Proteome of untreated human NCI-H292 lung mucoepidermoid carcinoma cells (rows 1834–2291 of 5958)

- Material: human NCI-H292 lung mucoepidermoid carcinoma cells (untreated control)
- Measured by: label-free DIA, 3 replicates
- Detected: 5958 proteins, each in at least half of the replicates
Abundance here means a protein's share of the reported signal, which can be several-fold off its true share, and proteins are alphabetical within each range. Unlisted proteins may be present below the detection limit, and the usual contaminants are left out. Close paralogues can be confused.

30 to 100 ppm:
- AACS Acetoacetyl-CoA synthetase
- AAK1 AP2-associated protein kinase 1
- AAMP Angio-associated migratory cell protein
- ABCF2 ATP-binding cassette sub-family F member 2
- ABCF3 ATP-binding cassette sub-family F member 3
- ACACB/ACACA Acetyl-CoA carboxylase 2
- ACADS Short-chain specific acyl-CoA dehydrogenase, mitochondrial
- ACBD5 Acyl-CoA-binding domain-containing protein 5
- ACO1 Cytoplasmic aconitate hydratase
- ACOX1 Peroxisomal acyl-coenzyme A oxidase 1
- ACSL1 Long-chain-fatty-acid--CoA ligase 1
- ACSL4 Long-chain-fatty-acid--CoA ligase 4
- ADAM10 Disintegrin and metalloproteinase domain-containing protein 10
- ADNP2 Activity-dependent neuroprotector homeobox protein 2
- AFG3L2 Mitochondrial inner membrane m-AAA protease component AFG3L2
- AGFG1 Arf-GAP domain and FG repeat-containing protein 1
- AGO2 Protein argonaute-2
- AK4 Adenylate kinase 4, mitochondrial
- AKAP12 A-kinase anchor protein 12
- AKAP8L A-kinase anchor protein 8-like
- ALDH16A1 Aldehyde dehydrogenase family 16 member A1
- ALDH3A1 Aldehyde dehydrogenase, dimeric NADP-preferring
- ALDOC Fructose-bisphosphate aldolase C
- ANAPC1 Anaphase-promoting complex subunit 1
- ANKRD28 Serine/threonine-protein phosphatase 6 regulatory ankyrin repeat subunit A
- ANKS1B Ankyrin repeat and sterile alpha motif domain-containing protein 1B
- AP1M2 AP-1 complex subunit mu-2
- AP1S1 AP-1 complex subunit sigma-1A
- AP2A2 AP-2 complex subunit alpha-2
- AP3D1 AP-3 complex subunit delta-1
- AP3M1 AP-3 complex subunit mu-1
- AP3S1 AP-3 complex subunit sigma-1
- APIP Methylthioribulose-1-phosphate dehydratase
- AQR RNA helicase aquarius
- ARFGAP2 ADP-ribosylation factor GTPase-activating protein 2
- ARFIP1 Arfaptin-1
- ARFIP2 Arfaptin-2
- ARHGAP5 Rho GTPase-activating protein 5
- ARHGEF7 Rho guanine nucleotide exchange factor 7
- ARL6IP4 ADP-ribosylation factor-like protein 6-interacting protein 4
- ARPIN Arpin
- AS3MT Arsenite methyltransferase
- ASAP2 Arf-GAP with SH3 domain, ANK repeat and PH domain-containing protein 2
- ASPH Aspartyl/asparaginyl beta-hydroxylase
- ATP5F1D ATP synthase F(1) complex subunit delta, mitochondrial
- ATP6V0D1 V-type proton ATPase subunit d 1
- ATP6V1B2 V-type proton ATPase subunit B, brain isoform
- BAG2 BAG family molecular chaperone regulator 2
- BAIAP2 BAR/IMD domain-containing adapter protein 2
- BCAT2 Branched-chain-amino-acid aminotransferase, mitochondrial
- BCKDHA 2-oxoisovalerate dehydrogenase subunit alpha, mitochondrial
- BCL2L1 Bcl-2-like protein 1
- BDH2 Dehydrogenase/reductase SDR family member 6
- BOLA3 BolA-like protein 3
- BTF3L4 Transcription factor BTF3 homolog 4
- C11orf98 Uncharacterized protein C11orf98
- CASP3 Caspase-3
- CASP6 Caspase-6
- CASP8 Caspase-8
- CAVIN3 Caveolae-associated protein 3
- CBL E3 ubiquitin-protein ligase CBL
- CCDC22 Coiled-coil domain-containing protein 22
- CCDC86 Coiled-coil domain-containing protein 86
- CCDC9 Coiled-coil domain-containing protein 9
- CCNA2 Cyclin-A2
- CD109 CD109 antigen
- CD2AP CD2-associated protein
- CDC73 Parafibromin
- CDCP1 CUB domain-containing protein 1
- CDIPT CDP-diacylglycerol--inositol 3-phosphatidyltransferase
- CEBPB CCAAT/enhancer-binding protein beta
- CERS2 Ceramide synthase 2
- CFAP20 Cilia- and flagella-associated protein 20
- CHD4 Chromodomain-helicase-DNA-binding protein 4
- CHLSN Protein cholesin
- CHMP3 Charged multivesicular body protein 3
- CLEC16A Protein CLEC16A
- CLIC4 Chloride intracellular channel protein 4
- CLIP1 CAP-Gly domain-containing linker protein 1
- CLUH Clustered mitochondria protein homolog
- CNOT9 CCR4-NOT transcription complex subunit 9
- COBL Protein cordon-bleu
- COL5A2 Collagen alpha-2(V) chain
- COLGALT1 Procollagen galactosyltransferase 1
- COPS2 COP9 signalosome complex subunit 2
- COPS4 COP9 signalosome complex subunit 4
- COPS5 COP9 signalosome complex subunit 5
- CORO7 Coronin-7
- CPSF2 Cleavage and polyadenylation specificity factor subunit 2
- CPSF3 Cleavage and polyadenylation specificity factor subunit 3
- CPSF7 Cleavage and polyadenylation specificity factor subunit 7
- CPT2 Carnitine O-palmitoyltransferase 2, mitochondrial
- CREB1 Cyclic AMP-responsive element-binding protein 1
- CRKL Crk-like protein
- CRYZ Quinone oxidoreductase
- CSNK1A1 Casein kinase I isoform alpha
- CTR9 RNA polymerase-associated protein CTR9 homolog
- CUL2 Cullin-2
- CUTA Protein CutA
- CWF19L1 CWF19-like protein 1
- DCPS m7GpppX diphosphatase
- DCUN1D5 DCN1-like protein 5
- DDX18 ATP-dependent RNA helicase DDX18
- DERA Deoxyribose-phosphate aldolase
- DGKA Diacylglycerol kinase alpha
- DICER1 Endoribonuclease Dicer
- DIDO1 Death-inducer obliterator 1
- DKC1 H/ACA ribonucleoprotein complex subunit DKC1
- DNAAF5 Dynein axonemal assembly factor 5
- DNAJC7 DnaJ homolog subfamily C member 7
- DNAJC8 DnaJ homolog subfamily C member 8
- DNM1L Dynamin-1-like protein
- DNPEP Aspartyl aminopeptidase
- DPP9 Dipeptidyl peptidase 9
- DPYSL2 Dihydropyrimidinase-related protein 2
- DRG2 Developmentally-regulated GTP-binding protein 2
- DUSP3 Dual specificity protein phosphatase 3
- ECI2 Enoyl-CoA delta isomerase 2
- EEA1 Early endosome antigen 1
- EHHADH Peroxisomal bifunctional enzyme
- EIF1B/EIF1 Eukaryotic translation initiation factor 1b
- EIF2B2 Translation initiation factor eIF2B subunit beta
- EIF2B3 Translation initiation factor eIF2B subunit gamma
- EIF2B4 Translation initiation factor eIF2B subunit delta
- EIF4E2 Eukaryotic translation initiation factor 4E type 2
- ELAC2 Zinc phosphodiesterase ELAC protein 2
- EMC2 ER membrane protein complex subunit 2
- EML4 Echinoderm microtubule-associated protein-like 4
- ENDOD1 Endonuclease domain-containing 1 protein
- EPB41 Protein 4.1
- ERLIN1 Erlin-1
- EVPL Envoplakin
- EXOSC4 Exosome complex component RRP41
- EXOSC8 Exosome complex component RRP43
- FAF1 FAS-associated factor 1
- FAHD1 Oxaloacetate tautomerase FAHD1, mitochondrial
- FAM50A Protein FAM50A
- FAM83H Protein FAM83H
- FAM98B Protein FAM98B
- FBLIM1 Filamin-binding LIM protein 1
- FBLL1/FBL RNA 2'-O-methyltransferase FBLL1
- FDFT1 Squalene synthase
- FERMT1 Fermitin family homolog 1
- FERMT2 Fermitin family homolog 2
- FGD4 FYVE, RhoGEF and PH domain-containing protein 4
- FKBP15 FK506-binding protein 15
- FKBP9 Peptidyl-prolyl cis-trans isomerase FKBP9
- FNBP1L Formin-binding protein 1-like
- FNDC3B Fibronectin type III domain-containing protein 3B
- FOLR1 Folate receptor alpha
- FOXK1 Forkhead box protein K1
- FTO Alpha-ketoglutarate-dependent dioxygenase FTO
- GALE UDP-glucose 4-epimerase
- GALNT3 Polypeptide N-acetylgalactosaminyltransferase 3
- GBF1 Golgi-specific brefeldin A-resistance guanine nucleotide exchange factor 1
- GCDH Glutaryl-CoA dehydrogenase, mitochondrial
- GLB1 Beta-galactosidase
- GMPR2 GMP reductase 2
- GNAI1 Guanine nucleotide-binding protein G(i) subunit alpha-1
- GNAQ Guanine nucleotide-binding protein G(q) subunit alpha
- GNL2 Nucleolar GTP-binding protein 2
- GPN1 GPN-loop GTPase 1
- GSK3B Glycogen synthase kinase-3 beta
- GSR Glutathione reductase, mitochondrial
- GTF2F1 General transcription factor IIF subunit 1
- GTF2F2 General transcription factor IIF subunit 2
- HAGH Hydroxyacylglutathione hydrolase, mitochondrial
- HECTD1 E3 ubiquitin-protein ligase HECTD1
- HEXIM1 Protein HEXIM1
- HMGCS1 Hydroxymethylglutaryl-CoA synthase, cytoplasmic
- HPS3 BLOC-2 complex member HPS3
- HTATSF1 17S U2 SnRNP complex component HTATSF1
- IDH3B Isocitrate dehydrogenase [NAD] subunit beta, mitochondrial
- IDH3G Isocitrate dehydrogenase [NAD] subunit gamma, mitochondrial
- IER3IP1 Immediate early response 3-interacting protein 1
- IGBP1 Immunoglobulin-binding protein 1
- IGF2BP2 Insulin-like growth factor 2 mRNA-binding protein 2
- IKBIP Inhibitor of nuclear factor kappa-B kinase-interacting protein
- INPPL1 Phosphatidylinositol 3,4,5-trisphosphate 5-phosphatase 2
- IRF2BP2 Interferon regulatory factor 2-binding protein 2
- IST1 IST1 homolog
- ITGAV Integrin alpha-V
- KDM1A Lysine-specific histone demethylase 1A
- KHNYN Protein KHNYN
- KIF15 Kinesin-like protein KIF15
- KIFBP KIF-binding protein
- KLC2 Kinesin light chain 2
- KPNA4 Importin subunit alpha-3
- KYAT3 Kynurenine--oxoglutarate transaminase 3
- L1RE1 LINE-1 retrotransposable element ORF1 protein
- LARP4B La-related protein 4B
- LARS2 Leucine--tRNA ligase, mitochondrial
- LEO1 RNA polymerase-associated protein LEO1
- LGMN Legumain
- LIN7A/LIN7C Protein lin-7 homolog A
- LNPEP Leucyl-cystinyl aminopeptidase
- LRRK1 Leucine-rich repeat serine/threonine-protein kinase 1
- MACROH2A2 Core histone macro-H2A.2
- MAD1L1 Mitotic spindle assembly checkpoint protein MAD1
- MAP2K3 Dual specificity mitogen-activated protein kinase kinase 3
- MAP7 Ensconsin
- MAPK3 Mitogen-activated protein kinase 3
- MAVS Mitochondrial antiviral-signaling protein
- MBNL1 Muscleblind-like protein 1
- MCCC2 Methylcrotonoyl-CoA carboxylase beta chain, mitochondrial
- MCMBP Mini-chromosome maintenance complex-binding protein
- MED12 Mediator of RNA polymerase II transcription subunit 12
- MED14 Mediator of RNA polymerase II transcription subunit 14
- MEPCE 7SK snRNA methylphosphate capping enzyme
- MESD LRP chaperone MESD
- MFSD10 Major facilitator superfamily domain-containing protein 10
- MIA3 Transport and Golgi organization protein 1 homolog
- MIDEAS Mitotic deacetylase-associated SANT domain protein
- MLLT1 Protein ENL
- MMS19 MMS19 nucleotide excision repair protein homolog
- MOGS Mannosyl-oligosaccharide glucosidase
- MRGBP MRG/MORF4L-binding protein
- MRPL10 Large ribosomal subunit protein uL10m
- MRPL19 Large ribosomal subunit protein bL19m
- MRPL38 Large ribosomal subunit protein mL38
- MRPL40 Large ribosomal subunit protein mL40
- MRPL41 Large ribosomal subunit protein mL41
- MRPL43 Large ribosomal subunit protein mL43
- MRPL47 Large ribosomal subunit protein uL29m
- MRPL53 Large ribosomal subunit protein mL53
- MRPL58 Large ribosomal subunit protein mL62
- MRPS16 Small ribosomal subunit protein bS16m
- MRPS17 Small ribosomal subunit protein uS17m
- MRPS18B Small ribosomal subunit protein mS40
- MRPS2 Small ribosomal subunit protein uS2m
- MRPS28 Small ribosomal subunit protein bS1m
- MRPS30 Large ribosomal subunit protein mL65
- MRPS31 Small ribosomal subunit protein mS31
- MRPS5 Small ribosomal subunit protein uS5m
- MRPS7 Small ribosomal subunit protein uS7m
- MRRF Ribosome-recycling factor, mitochondrial
- MSI2 RNA-binding protein Musashi homolog 2
- MTHFD1L Monofunctional C1-tetrahydrofolate synthase, mitochondrial
- MTHFS 5-formyltetrahydrofolate cyclo-ligase
- MYO15A Unconventional myosin-XV
- MYO1E Unconventional myosin-Ie
- MYO6 Unconventional myosin-VI
- NAA16/NAA15 N-alpha-acetyltransferase 16, NatA auxiliary subunit
- NADK2 NAD kinase 2, mitochondrial
- NBAS NBAS subunit of NRZ tethering complex
- NCAPH Condensin complex subunit 2
- NCBP2 Nuclear cap-binding protein subunit 2
- NCSTN Nicastrin
- NDRG1 Protein NDRG1
- NDUFA7 NADH dehydrogenase [ubiquinone] 1 alpha subcomplex subunit 7
- NDUFB4 NADH dehydrogenase [ubiquinone] 1 beta subcomplex subunit 4
- NDUFB5 NADH dehydrogenase [ubiquinone] 1 beta subcomplex subunit 5, mitochondrial
- NDUFS2 NADH dehydrogenase [ubiquinone] iron-sulfur protein 2, mitochondrial
- NELFA Negative elongation factor A
- NELFE Negative elongation factor E
- NF1 Neurofibromin
- NHLRC2 NHL repeat-containing protein 2
- NIF3L1 NIF3-like protein 1
- NIP7 60S ribosome subunit biogenesis protein NIP7 homolog
- NIPSNAP2 Protein NipSnap homolog 2
- NLE1 Notchless protein homolog 1
- NMES1 Normal mucosa of esophagus-specific gene 1 protein
- NOB1 RNA-binding protein NOB1
- NOL11 Nucleolar protein 11
- NOL6 Nucleolar protein 6
- NPEPL1 Probable aminopeptidase NPEPL1
- NR3C1 Glucocorticoid receptor
- NT5C2 Cytosolic purine 5'-nucleotidase
- NT5DC1 5'-nucleotidase domain-containing protein 1
- NUCKS1 Nuclear ubiquitous casein and cyclin-dependent kinase substrate 1
- NUDCD1 NudC domain-containing protein 1
- NUDCD2 NudC domain-containing protein 2
- NUDT3 Diphosphoinositol polyphosphate phosphohydrolase 1
- NUMB Protein numb homolog
- NUP107 Nuclear pore complex protein Nup107
- NUP160 Nuclear pore complex protein Nup160
- NUP205 Nuclear pore complex protein Nup205
- NUP35 Nucleoporin NUP35
- NUP37 Nucleoporin Nup37
- NUP88 Nuclear pore complex protein Nup88
- OGT UDP-N-acetylglucosamine--peptide N-acetylglucosaminyltransferase 110 kDa subunit
- OSBPL9 Oxysterol-binding protein-related protein 9
- OXA1L Mitochondrial inner membrane protein OXA1L
- P3H2 Prolyl 3-hydroxylase 2
- PACSIN2 Protein kinase C and casein kinase substrate in neurons protein 2
- PAF1 RNA polymerase II-associated factor 1 homolog
- PAFAH1B2 Platelet-activating factor acetylhydrolase IB subunit alpha2
- PALS2 Protein PALS2
- PANK4 4'-phosphopantetheine phosphatase
- PARD3 Partitioning defective 3 homolog
- PARP14 Protein mono-ADP-ribosyltransferase PARP14
- PBDC1 Protein PBDC1
- PC Pyruvate carboxylase, mitochondrial
- PDCL3 Phosducin-like protein 3
- PDE12 2',5'-phosphodiesterase 12
- PDP1 [Pyruvate dehydrogenase [acetyl-transferring]]-phosphatase 1, mitochondrial
- PEPD Xaa-Pro dipeptidase
- PGM5 Phosphoglucomutase-like protein 5
- PHLDA1 Pleckstrin homology-like domain family A member 1
- PHPT1 14 kDa phosphohistidine phosphatase
- PI4K2A Phosphatidylinositol 4-kinase type 2-alpha
- PIN1 Peptidyl-prolyl cis-trans isomerase NIMA-interacting 1
- PIP4K2C Phosphatidylinositol 5-phosphate 4-kinase type-2 gamma
- PITRM1 Presequence protease, mitochondrial
- PKLR Pyruvate kinase PKLR
- PLCB3 1-phosphatidylinositol 4,5-bisphosphate phosphodiesterase beta-3
- PMPCA Mitochondrial-processing peptidase subunit alpha
- PODXL Podocalyxin
- POLR1A DNA-directed RNA polymerase I subunit RPA1
- POLR1G DNA-directed RNA polymerase I subunit RPA34
- POP1 Ribonucleases P/MRP protein subunit POP1
- POTEJ POTE ankyrin domain family member J
- PPAT Amidophosphoribosyltransferase
- PPIAL4C/PPIAL4G Peptidyl-prolyl cis-trans isomerase A-like 4C
- PPIC Peptidyl-prolyl cis-trans isomerase C
- PPIG Peptidyl-prolyl cis-trans isomerase G
- PPIH Peptidyl-prolyl cis-trans isomerase H
- PPP2R5D Serine/threonine-protein phosphatase 2A 56 kDa regulatory subunit delta isoform
- PPP4C Serine/threonine-protein phosphatase 4 catalytic subunit
- PPP4R1 Serine/threonine-protein phosphatase 4 regulatory subunit 1
- PPP4R2 Serine/threonine-protein phosphatase 4 regulatory subunit 2
- PPP4R3A Serine/threonine-protein phosphatase 4 regulatory subunit 3A
- PPP6C Serine/threonine-protein phosphatase 6 catalytic subunit
- PREB Guanine nucleotide-exchange factor SEC12
- PRKACA/PRKACB cAMP-dependent protein kinase catalytic subunit alpha
- PRKAG1 5'-AMP-activated protein kinase subunit gamma-1
- PRKRA Interferon-inducible double-stranded RNA-dependent protein kinase activator A
- PRPF31 U4/U6 small nuclear ribonucleoprotein Prp31
- PRPSAP1 Phosphoribosyl pyrophosphate synthase-associated protein 1
- PSAP Prosaposin
- PSME4 Proteasome activator complex subunit 4
- PSMG2 Proteasome assembly chaperone 2
- PTPN6 Tyrosine-protein phosphatase non-receptor type 6
- PTS 6-pyruvoyl tetrahydrobiopterin synthase
- PUS7 Pseudouridylate synthase 7 homolog
- PWP2 Periodic tryptophan protein 2 homolog
- QSOX2 Sulfhydryl oxidase 2
- RAB13 Ras-related protein Rab-13
- RAB25 Ras-related protein Rab-25
- RAB32 Ras-related protein Rab-32
- RAB5B Ras-related protein Rab-5B
- RABGGTB Geranylgeranyl transferase type-2 subunit beta
- RAI14 Ankycorbin
- RANBP3 Ran-binding protein 3
- RAP2B Ras-related protein Rap-2b
- RASA1 Ras GTPase-activating protein 1
- RBBP9 Serine hydrolase RBBP9
- RBM47 RNA-binding protein 47
- RFC4 Replication factor C subunit 4
- RFC5 Replication factor C subunit 5
- RHOF Rho-related GTP-binding protein RhoF
- RHOT2 Mitochondrial Rho GTPase 2
- RIMOC1 RAB7A-interacting MON1-CCZ1 complex subunit 1
- RIN1 Ras and Rab interactor 1
- RMDN1 Regulator of microtubule dynamics protein 1
- RNASEH2B Ribonuclease H2 subunit B
- RNF7 RING-box protein 2
- RPIA Ribose-5-phosphate isomerase
- RPP30 Ribonuclease P protein subunit p30
- RRAS2 Ras-related protein R-Ras2
- RRS1 Ribosome biogenesis regulatory protein homolog
- RTF1 RNA polymerase-associated protein RTF1 homolog
- RUFY1 RUN and FYVE domain-containing protein 1
- RUNX2 Runt-related transcription factor 2
- RWDD1 RWD domain-containing protein 1
- S100P Protein S100-P
- SARS2 Serine--tRNA ligase, mitochondrial
- SART3 Spliceosome associated factor 3, U4/U6 recycling protein
- SCAMP4 Secretory carrier-associated membrane protein 4
- SEC24A Protein transport protein Sec24A
- SEPTIN6 Septin-6
- SETD7 Histone-lysine N-methyltransferase SETD7
- SFXN3 Sideroflexin-3
- SGPL1 Sphingosine-1-phosphate lyase 1
- SH2D3A SH2 domain-containing protein 3A
- SH3GLB1 Endophilin-B1
- SH3GLB2 Endophilin-B2
- SHPK Sedoheptulokinase
- SLC25A10 Mitochondrial dicarboxylate carrier
- SLC30A6 Zinc transporter 6
- SLC4A1AP Kanadaptin
- SMAP1 Stromal membrane-associated protein 1
- SMARCA5 SWI/SNF-related matrix-associated actin-dependent regulator of chromatin subfamily A member 5
- SMARCB1 SWI/SNF-related matrix-associated actin-dependent regulator of chromatin subfamily B member 1
- SMARCC2 SWI/SNF complex subunit SMARCC2
- SMARCE1 SWI/SNF-related matrix-associated actin-dependent regulator of chromatin subfamily E member 1
- SMCHD1 Structural maintenance of chromosomes flexible hinge domain-containing protein 1
- SMNDC1 Survival of motor neuron-related-splicing factor 30
- SMYD5 Protein-lysine N-trimethyltransferase SMYD5
- SPART Spartin
- SRPK1 SRSF protein kinase 1
- SRRM1 Serine/arginine repetitive matrix protein 1
- ST14 Suppressor of tumorigenicity 14 protein
- STAMBP STAM-binding protein
- STAT6 Signal transducer and activator of transcription 6
- STK24 Serine/threonine-protein kinase 24
- STK39 STE20/SPS1-related proline-alanine-rich protein kinase
- STRN Striatin
- STX7 Syntaxin-7
- STXBP3 Syntaxin-binding protein 3
- SUMF1 Formylglycine-generating enzyme
- SYNGR2 Synaptogyrin-2
- TAP1 Antigen peptide transporter 1
- TAX1BP3 Tax1-binding protein 3
- TBC1D2 TBC1 domain family member 2A
- TBL2 Transducin beta-like protein 2
- TBL3 Transducin beta-like protein 3
- TENT4B Terminal nucleotidyltransferase 4B
- THBS1 Thrombospondin-1
- THEM6 Protein THEM6
- TIMM23 Mitochondrial import inner membrane translocase subunit Tim23
- TLE3 Transducin-like enhancer protein 3
- TLN2 Talin-2
- TMA7 Translation machinery-associated protein 7
- TMEM11 Transmembrane protein 11, mitochondrial
- TMX2 Thioredoxin-related transmembrane protein 2
- TNFAIP2 Tumor necrosis factor alpha-induced protein 2
- TNPO2 Transportin-2
- TOR1AIP2 Torsin-1A-interacting protein 2
- TP53I11 Tumor protein p53-inducible protein 11
- TRAPPC3 Trafficking protein particle complex subunit 3
- TRMT1L tRNA (guanine(27)-N(2))-dimethyltransferase
- TRMT5 tRNA (guanine(37)-N(1))-methyltransferase
- TSEN15 tRNA-splicing endonuclease subunit Sen15
- TSEN34 tRNA-splicing endonuclease subunit Sen34
- TSNAX Translin-associated protein X
- TTLL12 Tubulin--tyrosine ligase-like protein 12
- TTN Titin
- TXLNA Alpha-taxilin
- UBE2I SUMO-conjugating enzyme UBC9
- UBE2N Ubiquitin-conjugating enzyme E2 N
- UBE4A Ubiquitin conjugation factor E4 A
- UBL5 Ubiquitin-like protein 5
- UBLCP1 Ubiquitin-like domain-containing CTD phosphatase 1
- UBR4 E3 ubiquitin-protein ligase UBR4
- UFM1 Ubiquitin-fold modifier 1
- UFSP2 Ufm1-specific protease 2
- UQCRB Cytochrome b-c1 complex subunit 7
- USP39 Ubiquitin carboxyl-terminal hydrolase 39
- USP9Y/USP9X Ubiquitin carboxyl-terminal hydrolase 9Y
- UTP18 U3 small nucleolar RNA-associated protein 18 homolog
- VAC14 Protein VAC14 homolog
- VCPIP1 Deubiquitinating protein VCPIP1
- VTA1 Vacuolar protein sorting-associated protein VTA1 homolog
- WBP2 WW domain-binding protein 2
- WBP4 WW domain-binding protein 4
- WDR43 WD repeat-containing protein 43
- WRNIP1 ATPase WRNIP1
- XDH Xanthine dehydrogenase/oxidase
- YKT6 Synaptobrevin homolog YKT6
- YLPM1 YLP motif-containing protein 1
- ZC3H15 Zinc finger CCCH domain-containing protein 15
- ZC3H4 Zinc finger CCCH domain-containing protein 4
- ZC3HAV1 Zinc finger CCCH-type antiviral protein 1
- ZDHHC23 Palmitoyltransferase ZDHHC23
- ZNF326 DBIRD complex subunit ZNF326
- ZNF638 Zinc finger protein 638
- ZRANB2 Zinc finger Ran-binding domain-containing protein 2